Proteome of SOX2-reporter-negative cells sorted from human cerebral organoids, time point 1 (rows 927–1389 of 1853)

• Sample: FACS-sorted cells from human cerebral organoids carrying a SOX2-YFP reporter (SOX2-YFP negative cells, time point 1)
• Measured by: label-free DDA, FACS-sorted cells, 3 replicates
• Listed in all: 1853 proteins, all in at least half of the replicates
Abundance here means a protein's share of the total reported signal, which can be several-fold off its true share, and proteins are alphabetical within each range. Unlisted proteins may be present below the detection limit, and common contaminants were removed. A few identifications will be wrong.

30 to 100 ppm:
Alanine--tRNA ligase, cytoplasmic (AARS1); 4-aminobutyrate aminotransferase, mitochondrial (ABAT); ATP-binding cassette sub-family E member 1 (ABCE1); ATP-binding cassette sub-family F member 1 (ABCF1); Palmitoyl-protein thioesterase ABHD10, mitochondrial (ABHD10); Very long-chain specific acyl-CoA dehydrogenase, mitochondrial (ACADVL); Cytoplasmic aconitate hydratase (ACO1); Acyl-coenzyme A thioesterase 13 (ACOT13); Cytosolic acyl coenzyme A thioester hydrolase (ACOT7); Medium-chain acyl-CoA ligase ACSF2, mitochondrial (ACSF2); Beta-centractin (ACTR1B); Aminoacylase-1 (ACY1); Gamma-adducin (ADD3); Activity-dependent neuroprotector homeobox protein (ADNP); Aminoacyl tRNA synthase complex-interacting multifunctional protein 1 (AIMP1).
Aminoacyl tRNA synthase complex-interacting multifunctional protein 2 (AIMP2); A-kinase anchor protein 12 (AKAP12); Aldehyde dehydrogenase family 3 member A2 (ALDH3A2); 4-trimethylaminobutyraldehyde dehydrogenase (ALDH9A1); Acidic leucine-rich nuclear phosphoprotein 32 family member E (ANP32E); Annexin A1 (ANXA1); Annexin A11 (ANXA11); Annexin A4 (ANXA4); AP-2 complex subunit alpha-2 (AP2A2); AP-3 complex subunit sigma-1 (AP3S1); Acylamino-acid-releasing enzyme (APEH); Adenine phosphoribosyltransferase (APRT); RNA helicase aquarius (AQR); ADP-ribosylation factor 4 (ARF4); ADP-ribosylation factor 5 (ARF5).
Rho GTPase-activating protein 1 (ARHGAP1); Rho GTPase-activating protein 17 (ARHGAP17); ADP-ribosylation factor-like protein 8A (ARL8A); Actin-related protein 2/3 complex subunit 3 (ARPC3); Actin-related protein 2/3 complex subunit 5 (ARPC5); Acid ceramidase (ASAH1); Aspartyl/asparaginyl beta-hydroxylase (ASPH); Sodium/potassium-transporting ATPase subunit alpha-3 (ATP1A3); ATP synthase F(0) complex subunit f, mitochondrial (ATP5MF); ATP synthase F(0) complex subunit k, mitochondrial (ATP5MK); V-type proton ATPase catalytic subunit A (ATP6V1A); V-type proton ATPase subunit B, brain isoform (ATP6V1B2); BPTF-associated chromatin complex component 1 (BACC1); Tyrosine-protein kinase BAZ1B (BAZ1B); B-cell receptor-associated protein 31 (BCAP31).
Pre-mRNA-splicing factor SPF27 (BCAS2); Branched-chain-amino-acid aminotransferase, cytosolic (BCAT1); Biliverdin reductase A (BLVRA); Bromodomain-containing protein 4 (BRD4); Transcription factor BTF3 (BTF3); Transcription factor BTF3 homolog 4 (BTF3L4); eIF5-mimic protein 2 (BZW1); eIF5-mimic protein 1 (BZW2); Calcium/calmodulin-dependent protein kinase type II subunit delta (CAMK2D); Caspase-3 (CASP3); Catalase (CAT); Carbonyl reductase [NADPH] 1 (CBR1); Coiled-coil domain-containing protein 124 (CCDC124); Hsp90 co-chaperone Cdc37 (CDC37); Cell division cycle 5-like protein (CDC5L).
Protein CDV3 homolog (CDV3); Centrosomal protein of 170 kDa (CEP170); Craniofacial development protein 1 (CFDP1); Cofilin-2 (CFL2); Chromosome alignment-maintaining phosphoprotein 1 (CHAMP1); Cytoskeleton-associated protein 5 (CKAP5); CLIP-associating protein 1 (CLASP1); Methylosome subunit pICln (CLNS1A); UMP-CMP kinase (CMPK1); Protein canopy homolog 3 (CNPY3); Protein canopy homolog 4 (CNPY4); Collagen alpha-1(I) chain (COL1A1); Collagen alpha-1(VI) chain (COL6A1); Procollagen galactosyltransferase 1 (COLGALT1); Coatomer subunit gamma-1 (COPG1).
Coatomer subunit gamma-2 (COPG2); COP9 signalosome complex subunit 2 (COPS2); COP9 signalosome complex subunit 3 (COPS3); Coronin-1B (CORO1B); Copine-3 (CPNE3); Cleavage and polyadenylation specificity factor subunit 1 (CPSF1); Cysteine-rich protein 2 (CRIP2); Adapter molecule crk (CRK); Cartilage-associated protein (CRTAP); Quinone oxidoreductase (CRYZ); Cold shock domain-containing protein E1 (CSDE1); Casein kinase II subunit alpha' (CSNK2A2); Casein kinase II subunit beta (CSNK2B); Catenin beta-1 (CTNNB1); Catenin delta-1 (CTNND1).
Src substrate cortactin (CTTN); Cullin-3 (CUL3); Cullin-4B (CUL4B/CUL4A); Spliceosome-associated protein CWC15 homolog (CWC15); Cytochrome c1, heme protein, mitochondrial (CYC1); Cytoplasmic FMR1-interacting protein 2 (CYFIP2); CXXC motif containing zinc binding protein (CZIB); Dolichyl-diphosphooligosaccharide--protein glycosyltransferase subunit DAD1 (DAD1); Drebrin-like protein (DBNL); DDB1- and CUL4-associated factor 7 (DCAF7); Neuronal migration protein doublecortin (DCX); D-dopachrome decarboxylase (DDT/DDTL); ATP-dependent RNA helicase DDX19A (DDX19A/DDX19B); Probable ATP-dependent RNA helicase DDX23 (DDX23); ATP-dependent RNA helicase DDX39A (DDX39A).
ATP-dependent RNA helicase DDX42 (DDX42); Probable ATP-dependent RNA helicase DDX46 (DDX46); ATP-dependent RNA helicase DDX50 (DDX50); Desmin (DES); Delta(24)-sterol reductase (DHCR24); Pre-mRNA-splicing factor ATP-dependent RNA helicase PRP16 (DHX38); Diablo IAP-binding mitochondrial protein (DIABLO); H/ACA ribonucleoprotein complex subunit DKC1 (DKC1); Dihydrolipoyllysine-residue acetyltransferase component of pyruvate dehydrogenase complex, mitochondrial (DLAT); DnaJ homolog subfamily A member 1 (DNAJA1); DnaJ homolog subfamily B member 1 (DNAJB1); DnaJ homolog subfamily C member 9 (DNAJC9); Developmentally-regulated GTP-binding protein 1 (DRG1); Thymidylate kinase (DTYMK); Cytoplasmic dynein 1 light intermediate chain 2 (DYNC1LI2).
Enoyl-CoA delta isomerase 1, mitochondrial (ECI1); Enoyl-CoA delta isomerase 2 (ECI2); Eukaryotic translation elongation factor 1 epsilon-1 (EEF1E1); Eukaryotic translation initiation factor 1 (EIF1); Eukaryotic translation initiation factor 1b (EIF1B); Eukaryotic translation initiation factor 2 subunit 1 (EIF2S1); Eukaryotic translation initiation factor 3 subunit E (EIF3E); Eukaryotic translation initiation factor 3 subunit J (EIF3J); Eukaryotic translation initiation factor 3 subunit K (EIF3K); Eukaryotic translation initiation factor 3 subunit M (EIF3M); Eukaryotic translation initiation factor 4E (EIF4E); Eukaryotic translation initiation factor 4 gamma 2 (EIF4G2); Eukaryotic translation initiation factor 5 (EIF5); ELAV-like protein 4 (ELAVL4); Emerin (EMD).
Enolase-phosphatase E1 (ENOPH1); Transcription and mRNA export factor ENY2 (ENY2); Band 4.1-like protein 3 (EPB41L3); Epoxide hydrolase 1 (EPHX1); ERO1-like protein alpha (ERO1A); Fatty acid-binding protein, liver (FABP1); Fatty acid-binding protein, brain (FABP7); FAS-associated factor 2 (FAF2); Oxaloacetate tautomerase FAHD1, mitochondrial (FAHD1); Protein FAM98B (FAM98B); Phenylalanine--tRNA ligase alpha subunit (FARSA); Flap endonuclease 1 (FEN1); Fermitin family homolog 2 (FERMT2); Peptidyl-prolyl cis-trans isomerase FKBP9 (FKBP9); Flotillin-1 (FLOT1).
Fragile X messenger ribonucleoprotein 1 (FMR1); Forkhead box protein K1 (FOXK1); Far upstream element-binding protein 3 (FUBP3); RNA-binding protein FXR1 (FXR1); Ras GTPase-activating protein-binding protein 2 (G3BP2); H/ACA ribonucleoprotein complex subunit 1 (GAR1); Glutamine amidotransferase-like class 1 domain-containing protein 3, mitochondrial (GATD3); ATPase GET3 (GET3); Beta-galactosidase (GLB1); Glyoxalase domain-containing protein 4 (GLOD4); Glutamine synthetase (GLUL); Cytokine-like nuclear factor N-PAC (GLYR1); Glia maturation factor beta (GMFB); Glucosamine-6-phosphate deaminase 1 (GNPDA1); COP9 signalosome complex subunit 1 (GPS1).
Glutathione peroxidase 1 (GPX1); Phospholipid hydroperoxide glutathione peroxidase GPX4 (GPX4); Glutathione peroxidase 7 (GPX7); Probable glutathione peroxidase 8 (GPX8); Growth factor receptor-bound protein 2 (GRB2); Progranulin (GRN); Glutathione reductase, mitochondrial (GSR); Glutathione synthetase (GSS); General transcription factor IIF subunit 2 (GTF2F2); Glycogen [starch] synthase, muscle (GYS1); Histidine--tRNA ligase, cytoplasmic (HARS1); Host cell factor 1 (HCFC1); Hepatoma-derived growth factor-related protein 2 (HDGFL2); Heme-binding protein 2 (HEBP2); Beta-hexosaminidase subunit beta (HEXB).
Hepatocyte growth factor-regulated tyrosine kinase substrate (HGS); 3-hydroxyisobutyrate dehydrogenase, mitochondrial (HIBADH); High mobility group protein HMGI-C (HMGA2); Heterogeneous nuclear ribonucleoprotein H2 (HNRNPH2); Heterogeneous nuclear ribonucleoprotein L-like (HNRNPLL); Histone PARylation factor 1 (HPF1); Hydroxysteroid dehydrogenase-like protein 2 (HSDL2); E3 ubiquitin-protein ligase HUWE1 (HUWE1); Isoleucine--tRNA ligase, mitochondrial (IARS2); Intraflagellar transport protein 25 homolog (IFT25); Cation-independent mannose-6-phosphate receptor (IGF2R); Importin-7 (IPO7); Importin-9 (IPO9); Probable E3 ubiquitin-protein ligase IRF2BPL (IRF2BPL); Isochorismatase domain-containing protein 1 (ISOC1).
Jupiter microtubule associated homolog 2 (JPT2); Lysine-specific histone demethylase 1A (KDM1A); Kinesin light chain 1 (KLC1); Importin subunit alpha-4 (KPNA3); Lysosome-associated membrane glycoprotein 2 (LAMP2); Ragulator complex protein LAMTOR3 (LAMTOR3); Glutathione S-transferase LANCL1 (LANCL1); Cytosol aminopeptidase (LAP3); Galectin-3 (LGALS3); LIM domain and actin-binding protein 1 (LIMA1); Lethal(2) giant larvae protein homolog 1 (LLGL1); Protein ERGIC-53 (LMAN1); Vesicular integral-membrane protein VIP36 (LMAN2); Lon protease homolog, mitochondrial (LONP1); Alpha-2-macroglobulin receptor-associated protein (LRPAP1).
U6 snRNA-associated Sm-like protein LSm3 (LSM3); U6 snRNA-associated Sm-like protein LSm6 (LSM6); Acyl-protein thioesterase 1 (LYPLA1); Protein LZIC (LZIC); Protein mab-21-like 2 (MAB21L2/MAB21L1); ADP-ribose glycohydrolase MACROD1 (MACROD1); Melanoma-associated antigen D2 (MAGED2); Lysosomal alpha-mannosidase (MAN2B1); Microtubule-associated protein 1 light chain 3 beta (MAP1LC3B/MAP1LC3B2); Dual specificity mitogen-activated protein kinase kinase 1 (MAP2K1/MAP2K2); Mitogen-activated protein kinase 1 (MAPK1); MARCKS-related protein (MARCKSL1); Methionine adenosyltransferase 2 subunit beta (MAT2B); Methyl-CpG-binding domain protein 3 (MBD3); NAD-dependent malic enzyme, mitochondrial (ME2).
MTOR-associated protein MEAK7 (MEAK7); Homeobox protein Meis2 (MEIS2/MEIS1/MEIS3P1/…); Mannosyl-oligosaccharide glucosidase (MOGS); Helicase MOV-10 (MOV10); Myosin phosphatase Rho-interacting protein (MPRIP); Large ribosomal subunit protein bL12m (MRPL12); Large ribosomal subunit protein uL15m (MRPL15); Metastasis-associated protein MTA1 (MTA1); Metastasis-associated protein MTA2 (MTA2); S-methyl-5'-thioadenosine phosphorylase (MTAP); Mitochondrial carrier homolog 2 (MTCH2); Exosome RNA helicase MTR4 (MTREX); Diphosphomevalonate decarboxylase (MVD); Myeloid-derived growth factor (MYDGF); Myelin expression factor 2 (MYEF2).
Myosin-14 (MYH14); NAD kinase 2, mitochondrial (NADK2); NEDD8-activating enzyme E1 regulatory subunit (NAE1); Alpha-N-acetylgalactosaminidase (NAGA); N-acetylneuraminate-9-phosphate synthase (NANS); Alpha-soluble NSF attachment protein (NAPA); Neurocalcin-delta (NCALD); Nuclear cap-binding protein subunit 1 (NCBP1); NADH dehydrogenase [ubiquinone] 1 alpha subcomplex subunit 10, mitochondrial (NDUFA10); NADH dehydrogenase [ubiquinone] 1 alpha subcomplex subunit 13 (NDUFA13); Cytochrome c oxidase subunit NDUFA4 (NDUFA4); NADH dehydrogenase [ubiquinone] 1 alpha subcomplex subunit 5 (NDUFA5); NADH dehydrogenase [ubiquinone] 1 alpha subcomplex subunit 8 (NDUFA8); NADH dehydrogenase [ubiquinone] 1 beta subcomplex subunit 10 (NDUFB10); NADH dehydrogenase [ubiquinone] 1 beta subcomplex subunit 9 (NDUFB9).
NADH dehydrogenase [ubiquinone] iron-sulfur protein 2, mitochondrial (NDUFS2); NADH dehydrogenase [ubiquinone] iron-sulfur protein 3, mitochondrial (NDUFS3); Na(+)/H(+) exchange regulatory cofactor NHE-RF1 (NHERF1); Nuclear protein localization protein 4 homolog (NPLOC4); COUP transcription factor 1 (NR2F1/NR2F2); Nuclear receptor-binding protein (NRBP1); Nuclear ubiquitous casein and cyclin-dependent kinase substrate 1 (NUCKS1); Oxidized purine nucleoside triphosphate hydrolase (NUDT1); Nuclear pore complex protein Nup155 (NUP155); Nuclear pore glycoprotein p62 (NUP62); Ornithine aminotransferase, mitochondrial (OAT); 2-oxoglutarate dehydrogenase complex component E1 (OGDH); Prolyl 3-hydroxylase 1 (P3H1); Serine/threonine-protein kinase PAK 2 (PAK2); Protein PBDC1 (PBDC1).
PEST proteolytic signal-containing nuclear protein (PCNP); 28 kDa heat- and acid-stable phosphoprotein (PDAP1); Programmed cell death protein 4 (PDCD4); Programmed cell death protein 6 (PDCD6); Pyruvate dehydrogenase E1 component subunit alpha, somatic form, mitochondrial (PDHA1); Sister chromatid cohesion protein PDS5 homolog A (PDS5A); Pyridoxal kinase (PDXK); Peflin (PEF1); Prefoldin subunit 5 (PFDN5); PHD finger-like domain-containing protein 5A (PHF5A); PHD finger protein 6 (PHF6); Phosphatidylinositol-binding clathrin assembly protein (PICALM); Pirin (PIR); Phosphatidylinositol transfer protein beta isoform (PITPNB); 1-phosphatidylinositol 4,5-bisphosphate phosphodiesterase gamma-1 (PLCG1).
5'-3' exonuclease PLD3 (PLD3); Multifunctional procollagen lysine hydroxylase and glycosyltransferase LH3 (PLOD3); Pyridoxal phosphate homeostasis protein (PLPBP); Pleiotropic regulator 1 (PLRG1); Plastin-3 (PLS3); Phosphomevalonate kinase (PMVK); GDP-fucose protein O-fucosyltransferase 1 (POFUT1); Protein O-glucosyltransferase 3 (POGLUT3); Pogo transposable element with ZNF domain (POGZ); Polymerase delta-interacting protein 3 (POLDIP3); DNA-directed RNA polymerase II subunit RPB1 (POLR2A); NADPH--cytochrome P450 reductase (POR); Inorganic pyrophosphatase 2, mitochondrial (PPA2); Peptidyl-prolyl cis-trans isomerase D (PPID); Protein phosphatase 1G (PPM1G).
Serine/threonine-protein phosphatase PP1-gamma catalytic subunit (PPP1CC); Protein phosphatase 1 regulatory subunit 14B (PPP1R14B); Nuclear inhibitor of protein phosphatase 1 (PPP1R8); Serine/threonine-protein phosphatase 2A 55 kDa regulatory subunit B alpha isoform (PPP2R2A); Serine/threonine-protein phosphatase 2A 56 kDa regulatory subunit gamma isoform (PPP2R5C/PPP2R5E/PPP2R5D); Serine/threonine-protein phosphatase 4 catalytic subunit (PPP4C); Palmitoyl-protein thioesterase 1 (PPT1); cAMP-dependent protein kinase catalytic subunit alpha (PRKACA); Serine/threonine-protein kinase PRP4 homolog (PRP4K); U4/U6 small nuclear ribonucleoprotein Prp31 (PRPF31); Pre-mRNA-processing factor 40 homolog A (PRPF40A); Pre-mRNA-processing factor 6 (PRPF6); Phosphoribosyl pyrophosphate synthase-associated protein 2 (PRPSAP2); Peroxiredoxin-like 2A (PRXL2A); Proteasome subunit beta type-7 (PSMB7).
26S proteasome non-ATPase regulatory subunit 10 (PSMD10); 26S proteasome non-ATPase regulatory subunit 12 (PSMD12); 26S proteasome non-ATPase regulatory subunit 14 (PSMD14); 26S proteasome non-ATPase regulatory subunit 8 (PSMD8); Polypyrimidine tract-binding protein 2 (PTBP2); Prostacyclin synthase (PTGIS); Focal adhesion kinase 1 (PTK2); Inactive tyrosine-protein kinase 7 (PTK7); Ras-related protein Rab-14 (RAB14); Ras-related protein Rab-1B (RAB1B); Ras-related protein Rab-5B (RAB5B); mRNA export factor RAE1 (RAE1); E3 SUMO-protein ligase RanBP2 (RANBP2); Ran-binding protein 3 (RANBP3); RNA-binding protein 12 (RBM12).
RNA-binding protein 12B (RBM12B); Splicing factor 45 (RBM17); RNA-binding protein 25 (RBM25); Regulator of chromosome condensation (RCC1); Retinol dehydrogenase 11 (RDH11); E3 ubiquitin-protein ligase RING2 (RNF2); Aminopeptidase B (RNPEP); RNA-binding protein with serine-rich domain 1 (RNPS1); Replication protein A 32 kDa subunit (RPA2); Large ribosomal subunit protein eL28 (RPL28); Large ribosomal subunit protein eL29 (RPL29); Large ribosomal subunit protein eL33 (RPL35A); Large ribosomal subunit protein eL42 (RPL36A/RPL36AL); Small ribosomal subunit protein uS14 (RPS29); Remodeling and spacing factor 1 (RSF1).
Reticulon-3 (RTN3); Protein S100-A8 (S100A8); Scaffold attachment factor B2 (SAFB2); Sorting and assembly machinery component 50 homolog (SAMM50); Small COPII coat GTPase SAR1A (SAR1A); Lysosome membrane protein 2 (SCARB2); Sec1 family domain-containing protein 1 (SCFD1); Sterol carrier protein 2 (SCP2); Protein SEC13 homolog (SEC13); Translocation protein SEC63 homolog (SEC63); Selenoprotein F (SELENOF); Selenoprotein H (SELENOH); Selenide, water dikinase 1 (SEPHS1); Serpin B9 (SERPINB9); Splicing factor 3B subunit 4 (SF3B4).
Endophilin-B1 (SH3GLB1); Superkiller complex protein 8 (SKIC8); Tricarboxylate transport protein, mitochondrial (SLC25A1); Amino acid transporter heavy chain SLC3A2 (SLC3A2); SRA stem-loop-interacting RNA-binding protein, mitochondrial (SLIRP); SWI/SNF complex subunit SMARCC2 (SMARCC2); SWI/SNF-related matrix-associated actin-dependent regulator of chromatin subfamily D member 1 (SMARCD1); Structural maintenance of chromosomes flexible hinge domain-containing protein 1 (SMCHD1); U5 small nuclear ribonucleoprotein 40 kDa protein (SNRNP40); Small nuclear ribonucleoprotein F (SNRPF); SNW domain-containing protein 1 (SNW1); Sorting nexin-1 (SNX1); Sorting nexin-12 (SNX12); Sorting nexin-2 (SNX2); Sorbitol dehydrogenase (SORD).
SPARC (SPARC); Signal peptidase complex subunit 2 (SPCS2); Splicing regulatory glutamine/lysine-rich protein 1 (SREK1); Spermidine synthase (SRM); Signal recognition particle subunit SRP54 (SRP54); Signal recognition particle subunit SRP72 (SRP72); Serine/arginine-rich splicing factor 5 (SRSF5); Single-stranded DNA-binding protein 2 (SSBP2/SSBP3); Translocon-associated protein subunit alpha (SSR1); Dolichyl-diphosphooligosaccharide--protein glycosyltransferase subunit STT3B (STT3B); Succinate--CoA ligase [ADP-forming] subunit beta, mitochondrial (SUCLA2); Succinate--CoA ligase [ADP/GDP-forming] subunit alpha, mitochondrial (SUCLG1); Succinate--CoA ligase [GDP-forming] subunit beta, mitochondrial (SUCLG2); SURP and G-patch domain-containing protein 2 (SUGP2); Protein SGT1 homolog (SUGT1).
SUN domain-containing protein 2 (SUN2); Nesprin-2 (SYNE2); TGF-beta-activated kinase 1 and MAP3K7-binding protein 1 (TAB1); Transgelin-2 (TAGLN2); Threonine--tRNA ligase 1, cytoplasmic (TARS1); F-box-like/WD repeat-containing protein TBL1XR1 (TBL1XR1); Transcription elongation factor A protein 1 (TCEA1); Alpha-globin transcription factor CP2 (TFCP2); Transferrin receptor protein 1 (TFRC); THUMP domain-containing protein 1 (THUMPD1); Cytotoxic granule associated RNA binding protein TIA1 (TIA1); Mitochondrial import inner membrane translocase subunit Tim13 (TIMM13); Mitochondrial import inner membrane translocase subunit TIM44 (TIMM44); Mitochondrial import inner membrane translocase subunit Tim8 A (TIMM8A); Talin-2 (TLN2).
Transmembrane 9 superfamily member 4 (TM9SF4); Thioredoxin-related transmembrane protein 1 (TMX1); Mitochondrial import receptor subunit TOM70 (TOMM70); Torsin-1A-interacting protein 1 (TOR1AIP1); Trophoblast glycoprotein (TPBG); Tripeptidyl-peptidase 1 (TPP1); tRNA methyltransferase 10 homolog C (TRMT10C); Tubulin beta-2A chain (TUBB2A); Tubulin beta-4A chain (TUBB4A); Twinfilin-2 (TWF2); U2 snRNP-associated SURP motif-containing protein (U2SURP); NEDD8-activating enzyme E1 catalytic subunit (UBA3); Ubiquitin-conjugating enzyme E2 D2 (UBE2D2/UBE2D3); Ubiquitin-conjugating enzyme E2 K (UBE2K); Ubiquitin-like domain-containing CTD phosphatase 1 (UBLCP1).
Ubiquilin-1 (UBQLN1); UBX domain-containing protein 7 (UBXN7); E3 ubiquitin-protein ligase UHRF2 (UHRF2); Regulator of nonsense transcripts 1 (UPF1); Cytochrome b-c1 complex subunit 7 (UQCRB); Cytochrome b-c1 complex subunit Rieske, mitochondrial (UQCRFS1/UQCRFS1P1); Ubiquitin carboxyl-terminal hydrolase 39 (USP39); Ubiquitin carboxyl-terminal hydrolase 7 (USP7); Vesicle-associated membrane protein-associated protein A (VAPA); Vesicle-associated membrane protein-associated protein B/C (VAPB); Valine--tRNA ligase (VARS1); Vacuolar protein-sorting-associated protein 25 (VPS25); Vacuolar protein sorting-associated protein 26A (VPS26A); Serine/threonine-protein kinase VRK1 (VRK1); Vacuolar protein sorting-associated protein VTA1 homolog (VTA1).
Tryptophan--tRNA ligase, cytoplasmic (WARS1); WD repeat-containing protein 18 (WDR18); WD repeat-containing protein 3 (WDR3); Methylosome protein WDR77 (WDR77); Exportin-5 (XPO5); 5'-3' exoribonuclease 2 (XRN2); Zinc finger CCCH-type antiviral protein 1-like (ZC3HAV1L); MYND-type zinc finger-containing chromatin reader ZMYND8 (ZMYND8); BUB3-interacting and GLEBS motif-containing protein ZNF207 (ZNF207); Zinc finger protein 22 (ZNF22); DBIRD complex subunit ZNF326 (ZNF326); Zinc finger protein 789 (ZNF789).

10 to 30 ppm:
Adenylosuccinate synthetase isozyme 2 (ADSS2); Acylglycerol kinase, mitochondrial (AGK); Charged multivesicular body protein 4b (CHMP4B); Anamorsin (CIAPIN1); Cytochrome c oxidase subunit 7C, mitochondrial (COX7C); Dynein light chain Tctex-type 1 (DYNLT1); Mitochondrial fission 1 protein (FIS1); Glutathione S-transferase omega-1 (GSTO1); Importin subunit alpha-7 (KPNA6/KPNA5/KPNA1); Methylmalonyl-CoA mutase, mitochondrial (MMUT); NADH dehydrogenase [ubiquinone] 1 alpha subcomplex subunit 6 (NDUFA6); Purine nucleoside phosphorylase (PNP); Small ribosomal subunit protein eS10 (RPS10-NUDT3); Protein transport protein Sec61 subunit alpha isoform 1 (SEC61A1); Tight junction protein 1 (TJP1); WD repeat-containing protein 82 (WDR82).